# Gallus gallus NP_001026571.1, asparagine--tRNA ligase, cytoplasmic

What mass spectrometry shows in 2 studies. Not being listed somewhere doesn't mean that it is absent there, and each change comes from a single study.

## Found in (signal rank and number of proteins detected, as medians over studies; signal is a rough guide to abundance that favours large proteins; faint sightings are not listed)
* DF-1 cells: no. 350 of 2800 (1 study)
* DF-1 cells (Gallus gallus with Infectious bursal disease virus): no. 380 of 2900 (1 study)
* egg tooth: no. 380 of 1400 (1 study)
* upper beak epithelium: no. 400 of 1500 (1 study)